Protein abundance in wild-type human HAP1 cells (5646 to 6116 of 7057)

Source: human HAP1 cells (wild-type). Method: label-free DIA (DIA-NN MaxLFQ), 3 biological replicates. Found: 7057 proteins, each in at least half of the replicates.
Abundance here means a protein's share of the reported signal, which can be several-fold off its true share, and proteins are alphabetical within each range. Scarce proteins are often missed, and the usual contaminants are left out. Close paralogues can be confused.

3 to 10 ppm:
ABHD17C, Alpha/beta hydrolase domain-containing protein 17C [Q6PCB6]
ABITRAM, Protein Abitram [Q9NX38]
ACOX3, Peroxisomal acyl-coenzyme A oxidase 3 [O15254]
ACTMAP, Actin maturation protease [Q5BKX5]
ADCY9, Adenylate cyclase type 9 [O60503]
ADGRL1, Adhesion G protein-coupled receptor L1 [O94910]
AGPAT3, 1-acyl-sn-glycerol-3-phosphate acyltransferase gamma [Q9NRZ7]
AKAP10, A-kinase anchor protein 10, mitochondrial [O43572]
ALKBH1, Nucleic acid dioxygenase ALKBH1 [Q13686]
ALKBH7, Alpha-ketoglutarate-dependent dioxygenase alkB homolog 7, mitochondrial [Q9BT30]
AMDHD2, N-acetylglucosamine-6-phosphate deacetylase [Q9Y303]
ANGEL2, Protein angel homolog 2 [Q5VTE6]
ANKRD13A, Ankyrin repeat domain-containing protein 13A [Q8IZ07]
ANKRD26, Ankyrin repeat domain-containing protein 26 [Q9UPS8]
AP1AR, AP-1 complex-associated regulatory protein [Q63HQ0]
APAF1, Apoptotic protease-activating factor 1 [O14727]
APOL2, Apolipoprotein L2 [Q9BQE5]
APTX, Aprataxin [Q7Z2E3]
ARAF, Serine/threonine-protein kinase A-Raf [P10398]
ARB2A, Cotranscriptional regulator ARB2A [Q8WUF8]
ARFGEF2, Brefeldin A-inhibited guanine nucleotide-exchange protein 2 [Q9Y6D5]
ARHGAP18, Rho GTPase-activating protein 18 [Q8N392]
ARHGEF11, Rho guanine nucleotide exchange factor 11 [O15085]
ARHGEF17, Rho guanine nucleotide exchange factor 17 [Q96PE2]
ARHGEF26, Rho guanine nucleotide exchange factor 26 [Q96DR7]
ARID4A, AT-rich interactive domain-containing protein 4A [P29374]
ARID5B, AT-rich interactive domain-containing protein 5B [Q14865]
ARL2BP, ADP-ribosylation factor-like protein 2-binding protein [Q9Y2Y0]
ARMC5, Armadillo repeat-containing protein 5 [Q96C12]
ARRDC1, Arrestin domain-containing protein 1 [Q8N5I2]
ASXL1, Polycomb group protein ASXL1 [Q8IXJ9]
ATF1, Cyclic AMP-dependent transcription factor ATF-1 [P18846]
ATF6, Cyclic AMP-dependent transcription factor ATF-6 alpha [P18850]
ATP11A, Phospholipid-transporting ATPase IH [P98196]
ATP2A3, Sarcoplasmic/endoplasmic reticulum calcium ATPase 3 [Q93084]
ATP6V1F, V-type proton ATPase subunit F [Q16864]
ATP7A, Copper-transporting ATPase 1 [Q04656]
ATPAF2, ATP synthase mitochondrial F1 complex assembly factor 2 [Q8N5M1]
BCAP29, B-cell receptor-associated protein 29 [Q9UHQ4]
BCAR1, Breast cancer anti-estrogen resistance protein 1 [P56945]
BECN1, Beclin-1 [Q14457]
BET1L, BET1-like protein [Q9NYM9]
BICD1, Protein bicaudal D homolog 1 [Q96G01]
BID, BH3-interacting domain death agonist [P55957]
BIRC2, Baculoviral IAP repeat-containing protein 2 [Q13490]
BRIP1, Fanconi anemia group J protein [Q9BX63]
BRPF1, Peregrin [P55201]
BRSK2, Serine/threonine-protein kinase BRSK2 [Q8IWQ3]
BTN2A1, Butyrophilin subfamily 2 member A1 [Q7KYR7]
C11orf68, UPF0696 protein C11orf68 [Q9H3H3]
C1orf174, UPF0688 protein C1orf174 [Q8IYL3]
C2CD2, C2 domain-containing protein 2 [Q9Y426]
C2CD4C, C2 calcium-dependent domain-containing protein 4C [Q8TF44]
C3orf38, Uncharacterized protein C3orf38 [Q5JPI3]
C6orf47, Uncharacterized protein C6orf47 [O95873]
C6orf89, Bombesin receptor-activated protein C6orf89 [Q6UWU4]
CALCOCO2, Calcium-binding and coiled-coil domain-containing protein 2 [Q13137]
CAMKV, CaM kinase-like vesicle-associated protein [Q8NCB2]
CAMSAP1, Calmodulin-regulated spectrin-associated protein 1 [Q5T5Y3]
CAMSAP2, Calmodulin-regulated spectrin-associated protein 2 [Q08AD1]
CAMSAP3, Calmodulin-regulated spectrin-associated protein 3 [Q9P1Y5]
CAVIN1, Caveolae-associated protein 1 [Q6NZI2]
CC2D1B, Coiled-coil and C2 domain-containing protein 1B [Q5T0F9]
CCDC88A, Girdin [Q3V6T2]
CCDC93, Coiled-coil domain-containing protein 93 [Q567U6]
CCND1, G1/S-specific cyclin-D1 [P24385]
CCNDBP1, Cyclin-D1-binding protein 1 [O95273]
CCNL1, Cyclin-L1 [Q9UK58]
CD109, CD109 antigen [Q6YHK3]
CDK8/CDK19, Cyclin-dependent kinase 8 [P49336]
CDS2, Phosphatidate cytidylyltransferase 2 [O95674]
CELSR2, Cadherin EGF LAG seven-pass G-type receptor 2 [Q9HCU4]
CENPM, Centromere protein M [Q9NSP4]
CEP120, Centrosomal protein of 120 kDa [Q8N960]
CEP192, Centrosomal protein of 192 kDa [Q8TEP8]
CEP41, Centrosomal protein of 41 kDa [Q9BYV8]
CERT1, Ceramide transfer protein [Q9Y5P4]
CFAP36, Cilia- and flagella-associated protein 36 [Q96G28]
CHAC2, Glutathione-specific gamma-glutamylcyclotransferase 2 [Q8WUX2]
CHM, Rab proteins geranylgeranyltransferase component A 1 [P24386]
CHN1, N-chimaerin [P15882]
CHURC1, Protein Churchill [Q8WUH1]
CIC, Protein capicua homolog [Q96RK0]
CLIP1, CAP-Gly domain-containing linker protein 1 [P30622]
CNOT6, CCR4-NOT transcription complex subunit 6 [Q9ULM6]
COL6A2, Collagen alpha-2(VI) chain [P12110]
COLGALT2, Procollagen galactosyltransferase 2 [Q8IYK4]
COMMD1, COMM domain-containing protein 1 [Q8N668]
CORO1A, Coronin-1A [P31146]
COX18, Cytochrome c oxidase assembly protein COX18, mitochondrial [Q8N8Q8]
COX19, Cytochrome c oxidase assembly protein COX19 [Q49B96]
CRCP, DNA-directed RNA polymerase III subunit RPC9 [O75575]
CRIPT, Cysteine-rich PDZ-binding protein [Q9P021]
CSNK1G1, Casein kinase I isoform gamma-1 [Q9HCP0]
CUL7, Cullin-7 [Q14999]
CYP20A1, Cytochrome P450 20A1 [Q6UW02]
CZIB, CXXC motif containing zinc binding protein [Q9NWV4]
DACH2, Dachshund homolog 2 [Q96NX9]
DCAF11, DDB1- and CUL4-associated factor 11 [Q8TEB1]
DCBLD2, Discoidin, CUB and LCCL domain-containing protein 2 [Q96PD2]
DCHS1, Protocadherin-16 [Q96JQ0]
DCTN6, Dynactin subunit 6 [O00399]
DEGS1, Sphingolipid delta(4)-desaturase DES1 [O15121]
DEPDC1, DEP domain-containing protein 1A [Q5TB30]
DFFB, DNA fragmentation factor subunit beta [O76075]
DGKA, Diacylglycerol kinase alpha [P23743]
DIS3L2, DIS3-like exonuclease 2 [Q8IYB7]
DLX5, Homeobox protein DLX-5 [P56178]
DMD, Dystrophin [P11532]
DNA2, DNA replication ATP-dependent helicase/nuclease DNA2 [P51530]
DNAJB2, DnaJ homolog subfamily B member 2 [P25686]
DNAJC14, DnaJ homolog subfamily C member 14 [Q6Y2X3]
DNAJC16, DnaJ homolog subfamily C member 16 [Q9Y2G8]
DNAJC21, DnaJ homolog subfamily C member 21 [Q5F1R6]
DNAJC30, DnaJ homolog subfamily C member 30, mitochondrial [Q96LL9]
DOCK1, Dedicator of cytokinesis protein 1 [Q14185]
DOK1, Docking protein 1 [Q99704]
DOP1B, Protein DOP1B [Q9Y3R5]
DPYSL3, Dihydropyrimidinase-related protein 3 [Q14195]
DTNB, Dystrobrevin beta [O60941]
DUS1L, tRNA-dihydrouridine(16/17) synthase [NAD(P)(+)]-like [Q6P1R4]
DYM, Dymeclin [Q7RTS9]
DYNC2I2, Cytoplasmic dynein 2 intermediate chain 2 [Q96EX3]
E2F4, Transcription factor E2F4 [Q16254]
EDEM2, ER degradation-enhancing alpha-mannosidase-like protein 2 [Q9BV94]
EEPD1, Endonuclease/exonuclease/phosphatase family domain-containing protein 1 [Q7L9B9]
EFNA5, Ephrin-A5 [P52803]
EGLN1, Egl nine homolog 1 [Q9GZT9]
EHBP1, EH domain-binding protein 1 [Q8NDI1]
EHBP1L1, EH domain-binding protein 1-like protein 1 [Q8N3D4]
ELF2, ETS-related transcription factor Elf-2 [Q15723]
ELP4, Elongator complex protein 4 [Q96EB1]
EMILIN3, EMILIN-3 [Q9NT22]
EML3, Echinoderm microtubule-associated protein-like 3 [Q32P44]
ENGASE, Cytosolic endo-beta-N-acetylglucosaminidase [Q8NFI3]
ENKD1, Enkurin domain-containing protein 1 [Q9H0I2]
EPC1, Enhancer of polycomb homolog 1 [Q9H2F5]
EPHA3, Ephrin type-A receptor 3 [P29320]
EPHA5/EPHA7, Ephrin type-A receptor 5 [P54756]
EPHA7, Ephrin type-A receptor 7 [Q15375]
EPHB3, Ephrin type-B receptor 3 [P54753]
ESCO2, N-acetyltransferase ESCO2 [Q56NI9]
ESPL1, Separin [Q14674]
ETV6, Transcription factor ETV6 [P41212]
FAM114A2, Protein FAM114A2 [Q9NRY5]
FAM118B, Protein FAM118B [Q9BPY3]
FAM234B, Protein FAM234B [A2RU67]
FARP2, FERM, ARHGEF and pleckstrin domain-containing protein 2 [O94887]
FBXL18, F-box/LRR-repeat protein 18 [Q96ME1]
FBXL20, F-box/LRR-repeat protein 20 [Q96IG2]
FBXO3, F-box only protein 3 [Q9UK99]
FGFR1OP2, FGFR1 oncogene partner 2 [Q9NVK5]
FLCN, Folliculin [Q8NFG4]
FLRT2, Leucine-rich repeat transmembrane protein FLRT2 [O43155]
FN3KRP, Ketosamine-3-kinase [Q9HA64]
FNBP1, Formin-binding protein 1 [Q96RU3]
FOCAD, Focadhesin [Q5VW36]
FOXC1, Forkhead box protein C1 [Q12948]
FOXO3B, Forkhead box protein O3B [A0A2Z4LIS9]
FREM2, FRAS1-related extracellular matrix protein 2 [Q5SZK8]
FRMD8, FERM domain-containing protein 8 [Q9BZ67]
FRYL, Protein furry homolog-like [O94915]
FYCO1, FYVE and coiled-coil domain-containing protein 1 [Q9BQS8]
FZD7, Frizzled-7 [O75084]
GAB1, GRB2-associated-binding protein 1 [Q13480]
GABARAP, Gamma-aminobutyric acid receptor-associated protein [O95166]
GGT1, Glutathione hydrolase 1 proenzyme [P19440]
GLUL, Glutamine synthetase [P15104]
GPR107, Protein GPR107 [Q5VW38]
GPR180, Integral membrane protein GPR180 [Q86V85]
GSN, Gelsolin [P06396]
GZF1, GDNF-inducible zinc finger protein 1 [Q9H116]
HASPIN, Serine/threonine-protein kinase haspin [Q8TF76]
HIRIP3, HIRA-interacting protein 3 [Q9BW71]
HMBOX1, Homeobox-containing protein 1 [Q6NT76]
HMCES, Abasic site processing protein HMCES [Q96FZ2]
HMGN3, High mobility group nucleosome-binding domain-containing protein 3 [Q15651]
HNMT, Histamine N-methyltransferase [P50135]
HOXA10, Homeobox protein Hox-A10 [P31260]
HOXA13, Homeobox protein Hox-A13 [P31271]
HPS5, BLOC-2 complex member HPS5 [Q9UPZ3]
HYCC1, Hyccin [Q9BYI3]
ID3, DNA-binding protein inhibitor ID-3 [Q02535]
IFT27, Intraflagellar transport protein 27 homolog [Q9BW83]
IFT56, Intraflagellar transport protein 56 [A0AVF1]
ING3, Inhibitor of growth protein 3 [Q9NXR8]
INPP4A, Inositol polyphosphate-4-phosphatase type I A [Q96PE3]
INPP5A, Inositol polyphosphate-5-phosphatase A [Q14642]
INSR, Insulin receptor [P06213]
IQSEC2/IQSEC1, IQ motif and SEC7 domain-containing protein 2 [Q5JU85]
IREB2, Iron-responsive element-binding protein 2 [P48200]
IRF2BP2, Interferon regulatory factor 2-binding protein 2 [Q7Z5L9]
ITPR2, Inositol 1,4,5-trisphosphate-gated calcium channel ITPR2 [Q14571]
ITPRIP, Inositol 1,4,5-trisphosphate receptor-interacting protein [Q8IWB1]
JMY, Junction-mediating and -regulatory protein [Q8N9B5]
JPH1, Junctophilin-1 [Q9HDC5]
KATNB1, Katanin p80 WD40 repeat-containing subunit B1 [Q9BVA0]
KBTBD11, Kelch repeat and BTB domain-containing protein 11 [O94819]
KBTBD6/KBTBD7, Kelch repeat and BTB domain-containing protein 6 [Q86V97]
KBTBD8, Kelch repeat and BTB domain-containing protein 8 [Q8NFY9]
KCTD12, BTB/POZ domain-containing protein KCTD12 [Q96CX2]
KCTD15, BTB/POZ domain-containing protein KCTD15 [Q96SI1]
KCTD2, BTB/POZ domain-containing protein KCTD2 [Q14681]
KIAA1191, Putative monooxygenase p33MONOX [Q96A73]
KIAA1549, UPF0606 protein KIAA1549 [Q9HCM3]
KIF13B, Kinesin-like protein KIF13B [Q9NQT8]
KIF3A, Kinesin-like protein KIF3A [Q9Y496]
KIF7, Kinesin-like protein KIF7 [Q2M1P5]
KIFAP3, Kinesin-associated protein 3 [Q92845]
KLF16, Krueppel-like factor 16 [Q9BXK1]
KLHL12, Kelch-like protein 12 [Q53G59]
KRIT1, Krev interaction trapped protein 1 [O00522]
L1RE1, LINE-1 retrotransposable element ORF1 protein [Q9UN81]
LAMTOR4, Ragulator complex protein LAMTOR4 [Q0VGL1]
LDB1, LIM domain-binding protein 1 [Q86U70]
LGALS3, Galectin-3 [P17931]
LIPT2, Octanoyl-[acyl-carrier-protein]:protein N-octanoyltransferase LIPT2, mitochondrial [A6NK58]
LPCAT2, Lysophosphatidylcholine acyltransferase 2 [Q7L5N7]
LRRC14, Leucine-rich repeat-containing protein 14 [Q15048]
LRRC42, Leucine-rich repeat-containing protein 42 [Q9Y546]
LZIC, Protein LZIC [Q8WZA0]
MAGI1, Membrane-associated guanylate kinase, WW and PDZ domain-containing protein 1 [Q96QZ7]
MAN2A2, Alpha-mannosidase 2x [P49641]
MAP2K3, Dual specificity mitogen-activated protein kinase kinase 3 [P46734]
MAP3K2, Mitogen-activated protein kinase kinase kinase 2 [Q9Y2U5]
MAP3K20, Mitogen-activated protein kinase kinase kinase 20 [Q9NYL2]
MAP3K7, Mitogen-activated protein kinase kinase kinase 7 [O43318]
MAPKAPK2/MAPKAPK3, MAP kinase-activated protein kinase 2 [P49137]
MCM8, DNA helicase MCM8 [Q9UJA3]
MCRIP2, MAPK regulated corepressor interacting protein 2 [Q9BUT9]
MED13, Mediator of RNA polymerase II transcription subunit 13 [Q9UHV7]
MEGF8, Multiple epidermal growth factor-like domains protein 8 [Q7Z7M0]
METAP1D, Methionine aminopeptidase 1D, mitochondrial [Q6UB28]
METTL17, Ribosome assembly protein METTL17, mitochondrial [Q9H7H0]
METTL25, Probable methyltransferase-like protein 25 [Q8N6Q8]
METTL8, tRNA N(3)-cytidine methyltransferase METTL8, mitochondrial [Q9H825]
MFSD1, Lysosomal dipeptide transporter MFSD1 [Q9H3U5]
MFSD9, Major facilitator superfamily domain-containing protein 9 [Q8NBP5]
MGAT5, Alpha-1,6-mannosylglycoprotein 6-beta-N-acetylglucosaminyltransferase A [Q09328]
MIB1, E3 ubiquitin-protein ligase MIB1 [Q86YT6]
MITD1, MIT domain-containing protein 1 [Q8WV92]
MLLT10, Protein AF-10 [P55197]
MNAT1, CDK-activating kinase assembly factor MAT1 [P51948]
MND1, Meiotic nuclear division protein 1 homolog [Q9BWT6]
MPLKIP, M-phase-specific PLK1-interacting protein [Q8TAP9]
MRPL32, Large ribosomal subunit protein bL32m [Q9BYC8]
MRPL33, Large ribosomal subunit protein bL33m [O75394]
MRPL57, Large ribosomal subunit protein mL63 [Q9BQC6]
MTFMT, Methionyl-tRNA formyltransferase, mitochondrial [Q96DP5]
MTMR12, Myotubularin-related protein 12 [Q9C0I1]
MTMR14, Phosphatidylinositol-3,5-bisphosphate 3-phosphatase MTMR14 [Q8NCE2]
MTNAP1, Mitochondrial nucleoid-associated protein 1 [Q9BSJ5]
MTRES1, Mitochondrial transcription rescue factor 1 [Q9P0P8]
MTRF1, Peptide chain release factor 1, mitochondrial [O75570]
MTRF1L, Peptide chain release factor 1-like, mitochondrial [Q9UGC7]
MTRR, Methionine synthase reductase [Q9UBK8]
N4BP2, NEDD4-binding protein 2 [Q86UW6]
NADSYN1, Glutamine-dependent NAD(+) synthetase [Q6IA69]
NCOA4, Nuclear receptor coactivator 4 [Q13772]
NCOA6, Nuclear receptor coactivator 6 [Q14686]
NDOR1, NADPH-dependent diflavin oxidoreductase 1 [Q9UHB4]
NET1, Neuroepithelial cell-transforming gene 1 protein [Q7Z628]
NEURL4, Neuralized-like protein 4 [Q96JN8]
NFX1, Transcriptional repressor NF-X1 [Q12986]
NHSL3, NHS-like protein 3 [Q9P206]
NOL12, Nucleolar protein 12 [Q9UGY1]
NPRL3, GATOR1 complex protein NPRL3 [Q12980]
NRBF2, Nuclear receptor-binding factor 2 [Q96F24]
NRDE2, Nuclear exosome regulator NRDE2 [Q9H7Z3]
NUDT6, Nucleoside diphosphate-linked moiety X motif 6 [P53370]
OBI1, ORC ubiquitin ligase 1 [Q5W0B1]
OGFOD3, 2-oxoglutarate and iron-dependent oxygenase domain-containing protein 3 [Q6PK18]
OIP5, Protein Mis18-beta [O43482]
OSBPL2, Oxysterol-binding protein-related protein 2 [Q9H1P3]
OSTF1, Osteoclast-stimulating factor 1 [Q92882]
OTULIN, Ubiquitin thioesterase otulin [Q96BN8]
PACC1, Proton-activated chloride channel [Q9H813]
PAGR1, PAXIP1-associated glutamate-rich protein 1 [Q9BTK6]
PAIP2, Polyadenylate-binding protein-interacting protein 2 [Q9BPZ3]
PAK6, Serine/threonine-protein kinase PAK 6 [Q9NQU5]
PARL, Presenilin-associated rhomboid-like protein, mitochondrial [Q9H300]
PARP14, Protein mono-ADP-ribosyltransferase PARP14 [Q460N5]
PASK, PAS domain-containing serine/threonine-protein kinase [Q96RG2]
PCNX3, Pecanex-like protein 3 [Q9H6A9]
PCYT2, Ethanolamine-phosphate cytidylyltransferase [Q99447]
PDP1, [Pyruvate dehydrogenase [acetyl-transferring]]-phosphatase 1, mitochondrial [Q9P0J1]
PEA15, Astrocytic phosphoprotein PEA-15 [Q15121]
PEX1, Peroxisomal ATPase PEX1 [O43933]
PEX13, Peroxisomal membrane protein PEX13 [Q92968]
PEX26, Peroxisome assembly protein 26 [Q7Z412]
PFKFB2/PFKFB3, 6-phosphofructo-2-kinase/fructose-2,6-bisphosphatase 2 [O60825]
PGM2L1, Glucose 1,6-bisphosphate synthase [Q6PCE3]
PHF1, PHD finger protein 1 [O43189]
PHF12, PHD finger protein 12 [Q96QT6]
PHKA1, Phosphorylase b kinase regulatory subunit alpha, skeletal muscle isoform [P46020]
PHLDB3, Pleckstrin homology-like domain family B member 3 [Q6NSJ2]
PIGH, Phosphatidylinositol N-acetylglucosaminyltransferase subunit H [Q14442]
PJA1, E3 ubiquitin-protein ligase Praja-1 [Q8NG27]
PJA2, E3 ubiquitin-protein ligase Praja-2 [O43164]
PLAAT3, Phospholipase A and acyltransferase 3 [P53816]
PLEKHA2, Pleckstrin homology domain-containing family A member 2 [Q9HB19]
PLEKHG3, Pleckstrin homology domain-containing family G member 3 [A1L390]
PLEKHH3, Pleckstrin homology domain-containing family H member 3 [Q7Z736]
PLEKHJ1, Pleckstrin homology domain-containing family J member 1 [Q9NW61]
PLEKHO2, Pleckstrin homology domain-containing family O member 2 [Q8TD55]
PMAIP1, Phorbol-12-myristate-13-acetate-induced protein 1 [Q13794]
POLR2D, DNA-directed RNA polymerase II subunit RPB4 [O15514]
POLR2M, DNA-directed RNA polymerase II subunit GRINL1A [P0CAP2]
POM121, Nuclear envelope pore membrane protein POM 121 [Q96HA1]
PPFIBP2, Liprin-beta-2 [Q8ND30]
PPM1A, Protein phosphatase 1A [P35813]
PPM1E, Protein phosphatase 1E [Q8WY54]
PPM1L, Protein phosphatase 1L [Q5SGD2]
PPP1R13L, RelA-associated inhibitor [Q8WUF5]
PPP1R2, Protein phosphatase inhibitor 2 [P41236]
PRKAR2B, cAMP-dependent protein kinase type II-beta regulatory subunit [P31323]
PRKRIP1, PRKR-interacting protein 1 [Q9H875]
PRMT6, Protein arginine N-methyltransferase 6 [Q96LA8]
PROSER1, Proline and serine-rich protein 1 [Q86XN7]
PRR12, Proline-rich protein 12 [Q9ULL5]
PRR14, Proline-rich protein 14 [Q9BWN1]
PRR14L, Protein PRR14L [Q5THK1]
PRUNE1, Exopolyphosphatase PRUNE1 [Q86TP1]
PRXL2B, Prostamide/prostaglandin F synthase [Q8TBF2]
PSMC3IP, Homologous-pairing protein 2 homolog [Q9P2W1]
PSTPIP2, Proline-serine-threonine phosphatase-interacting protein 2 [Q9H939]
PUSL1, tRNA pseudouridine synthase-like 1 [Q8N0Z8]
PWWP2A, PWWP domain-containing protein 2A [Q96N64]
PXN, Paxillin [P49023]
RABL2A/RABL2B, Rab-like protein 2A [Q9UBK7]
RAD54B, DNA repair and recombination protein RAD54B [Q9Y620]
RALGAPA1, Ral GTPase-activating protein subunit alpha-1 [Q6GYQ0]
RASAL2, Ras GTPase-activating protein nGAP [Q9UJF2]
RASSF1, Ras association domain-containing protein 1 [Q9NS23]
RAVER2, Ribonucleoprotein PTB-binding 2 [Q9HCJ3]
RBSN, Rabenosyn-5 [Q9H1K0]
REL, Proto-oncogene c-Rel [Q04864]
RHBDD2, Rhomboid domain-containing protein 2 [Q6NTF9]
RNF10, E3 ubiquitin-protein ligase RNF10 [Q8N5U6]
RNF123, E3 ubiquitin-protein ligase RNF123 [Q5XPI4]
RNF167, E3 ubiquitin-protein ligase RNF167 [Q9H6Y7]
RSAD1, Radical S-adenosyl methionine domain-containing protein 1, mitochondrial [Q9HA92]
RTN2, Reticulon-2 [O75298]
RXRB, Retinoic acid receptor RXR-beta [P28702]
SCD5, Stearoyl-CoA desaturase 5 [Q86SK9]
SELENOM, Selenoprotein M [Q8WWX9]
SENP2, Sentrin-specific protease 2 [Q9HC62]
SEPSECS, O-phosphoseryl-tRNA(Sec) selenium transferase [Q9HD40]
SERPINB1, Leukocyte elastase inhibitor [P30740]
SESTD1, SEC14 domain and spectrin repeat-containing protein 1 [Q86VW0]
SHKBP1, SH3KBP1-binding protein 1 [Q8TBC3]
SIMC1, SUMO-interacting motif-containing protein 1 [Q8NDZ2]
SIPA1L3, Signal-induced proliferation-associated 1-like protein 3 [O60292]
SIRT5, NAD-dependent protein deacylase sirtuin-5, mitochondrial [Q9NXA8]
SLC17A5, Sialin [Q9NRA2]
SLC25A17, Peroxisomal membrane protein PMP34 [O43808]
SLC25A30, Kidney mitochondrial carrier protein 1 [Q5SVS4]
SLC25A44, Solute carrier family 25 member 44 [Q96H78]
SLC26A11, Sodium-independent sulfate anion transporter [Q86WA9]
SLC38A1, Sodium-coupled neutral amino acid symporter 1 [Q9H2H9]
SLC38A7, Sodium-coupled neutral amino acid transporter 7 [Q9NVC3]
SLC39A6, Zinc transporter ZIP6 [Q13433]
SLC43A3, Equilibrative nucleobase transporter 1 [Q8NBI5]
SLC6A6, Sodium- and chloride-dependent taurine transporter [P31641]
SLC7A2, Cationic amino acid transporter 2 [P52569]
SLIT2, Slit homolog 2 protein [O94813]
SMAP, Small acidic protein [O00193]
SMYD3, Histone-lysine N-methyltransferase SMYD3 [Q9H7B4]
SNRNP48, U11/U12 small nuclear ribonucleoprotein 48 kDa protein [Q6IEG0]
SNTA1, Alpha-1-syntrophin [Q13424]
SNUPN, Snurportin-1 [O95149]
SNX14, Sorting nexin-14 [Q9Y5W7]
SPOP, Speckle-type POZ protein [O43791]
SPPL2B, Signal peptide peptidase-like 2B [Q8TCT7]
SRD5A3, Polyprenal reductase [Q9H8P0]
SRSF8, Serine/arginine-rich splicing factor 8 [Q9BRL6]
SSBP3, Single-stranded DNA-binding protein 3 [Q9BWW4]
SSH2, Protein phosphatase Slingshot homolog 2 [Q76I76]
STARD3, StAR-related lipid transfer protein 3 [Q14849]
STAT6, Signal transducer and activator of transcription 6 [P42226]
STEAP2, Metalloreductase STEAP2 [Q8NFT2]
STK10, Serine/threonine-protein kinase 10 [O94804]
STK3, Serine/threonine-protein kinase 3 [Q13188]
STK35, Serine/threonine-protein kinase 35 [Q8TDR2]
STMN3, Stathmin-3 [Q9NZ72]
STX2, Syntaxin-2 [P32856]
SUMF1, Formylglycine-generating enzyme [Q8NBK3]
SUMO2, Small ubiquitin-related modifier 2 [P61956]
SUPT20H, Transcription factor SPT20 homolog [Q8NEM7]
SUPT7L, STAGA complex 65 subunit gamma [O94864]
SYNE1, Nesprin-1 [Q8NF91]
SYNGR3, Synaptogyrin-3 [O43761]
SYT2, Synaptotagmin-2 [Q8N9I0]
SYVN1, E3 ubiquitin-protein ligase synoviolin [Q86TM6]
SZRD1, SUZ RNA-binding domain-containing [Q7Z422]
TADA3, Transcriptional adapter 3 [O75528]
TAF10, Transcription initiation factor TFIID subunit 10 [Q12962]
TANC1, Protein TANC1 [Q9C0D5]
TAP2, Antigen peptide transporter 2 [Q03519]
TCF7L2, Transcription factor 7-like 2 [Q9NQB0]
TENT2, Poly(A) RNA polymerase GLD2 [Q6PIY7]
TFDP1, Transcription factor Dp-1 [Q14186]
TGFB1I1, Transforming growth factor beta-1-induced transcript 1 protein [O43294]
TGFBR1, TGF-beta receptor type-1 [P36897]
THEM4, Acyl-coenzyme A thioesterase THEM4 [Q5T1C6]
TIMM10B, Mitochondrial import inner membrane translocase subunit Tim10 B [Q9Y5J6]
TIMM9, Mitochondrial import inner membrane translocase subunit Tim9 [Q9Y5J7]
TJAP1, Tight junction-associated protein 1 [Q5JTD0]
TLCD3A, TLC domain-containing protein 3A [Q8TBR7]
TLK1, Serine/threonine-protein kinase tousled-like 1 [Q9UKI8]
TMBIM6, Bax inhibitor 1 [P55061]
TMEM132A, Transmembrane protein 132A [Q24JP5]
TOM1L2, TOM1-like protein 2 [Q6ZVM7]
TOMM40L, Mitochondrial import receptor subunit TOM40B [Q969M1]
TOR2A, Torsin-2A [Q5JU69]
TP53I3, Quinone oxidoreductase PIG3 [Q53FA7]
TP53RK, EKC/KEOPS complex subunit TP53RK [Q96S44]
TPD52L1, Tumor protein D53 [Q16890]
TRAM1, Translocating chain-associated membrane protein 1 [Q15629]
TRAPPC6A, Trafficking protein particle complex subunit 6A [O75865]
TRERF1, Transcriptional-regulating factor 1 [Q96PN7]
TRIM2, Tripartite motif-containing protein 2 [Q9C040]
TRIM41, E3 ubiquitin-protein ligase TRIM41 [Q8WV44]
TRIM65, E3 ubiquitin-protein ligase TRIM65 [Q6PJ69]
TRIT1, tRNA dimethylallyltransferase [Q9H3H1]
TRMT61B, tRNA (adenine(58)-N(1))-methyltransferase, mitochondrial [Q9BVS5]
TRPC4AP, Short transient receptor potential channel 4-associated protein [Q8TEL6]
TTC14, Tetratricopeptide repeat protein 14 [Q96N46]
TTC28, Tetratricopeptide repeat protein 28 [Q96AY4]
TTC7B, Tetratricopeptide repeat protein 7B [Q86TV6]
TTI2, TELO2-interacting protein 2 [Q6NXR4]
TUBE1, Tubulin epsilon chain [Q9UJT0]
TXNDC16, Thioredoxin domain-containing protein 16 [Q9P2K2]
TYK2, Non-receptor tyrosine-protein kinase TYK2 [P29597]
UBR3, E3 ubiquitin-protein ligase UBR3 [Q6ZT12]
UNC13B, Protein unc-13 homolog B [O14795]
UNK, RING finger protein unkempt homolog [Q9C0B0]
USP1, Ubiquitin carboxyl-terminal hydrolase 1 [O94782]
USP32, Ubiquitin carboxyl-terminal hydrolase 32 [Q8NFA0]
USP4, Ubiquitin carboxyl-terminal hydrolase 4 [Q13107]
USP42, Ubiquitin carboxyl-terminal hydrolase 42 [Q9H9J4]
VAV2, Guanine nucleotide exchange factor VAV2 [P52735]
VPS33B, Vacuolar protein sorting-associated protein 33B [Q9H267]
VPS37C, Vacuolar protein sorting-associated protein 37C [A5D8V6]
VPS41, Vacuolar protein sorting-associated protein 41 homolog [P49754]
VWA1, von Willebrand factor A domain-containing protein 1 [Q6PCB0]
WDR20, WD repeat-containing protein 20 [Q8TBZ3]
WDR41, WD repeat-containing protein 41 [Q9HAD4]
WDR54, WD repeat-containing protein 54 [Q9H977]
WDR62, WD repeat-containing protein 62 [O43379]
WDR7, WD repeat-containing protein 7 [Q9Y4E6]
WWP2, NEDD4-like E3 ubiquitin-protein ligase WWP2 [O00308]
WWTR1, WW domain-containing transcription regulator protein 1 [Q9GZV5]
XPR1, Solute carrier family 53 member 1 [Q9UBH6]
ZBTB40, Zinc finger and BTB domain-containing protein 40 [Q9NUA8]
ZBTB9, Zinc finger and BTB domain-containing protein 9 [Q96C00]
ZC3H4, Zinc finger CCCH domain-containing protein 4 [Q9UPT8]
ZCCHC17, Zinc finger CCHC domain-containing protein 17 [Q9NP64]
ZCCHC4, rRNA N(6)-adenosine-methyltransferase ZCCHC4 [Q9H5U6]
ZCRB1, Zinc finger CCHC-type and RNA-binding motif-containing protein 1 [Q8TBF4]
ZDHHC18, Palmitoyltransferase ZDHHC18 [Q9NUE0]
ZFHX3, Zinc finger homeobox protein 3 [Q15911]
ZFYVE27, Protrudin [Q5T4F4]
ZNF330, Zinc finger protein 330 [Q9Y3S2]
ZNF483, Zinc finger protein 483 [Q8TF39]
ZNF579, Zinc finger protein 579 [Q8NAF0]
ZNF618, Zinc finger protein 618 [Q5T7W0]
ZNF646, Zinc finger protein 646 [O15015]
ZNF711, Zinc finger protein 711 [Q9Y462]
ZNHIT2, Zinc finger HIT domain-containing protein 2 [Q9UHR6]
ZSCAN25, Zinc finger and SCAN domain-containing protein 25 [Q6NSZ9]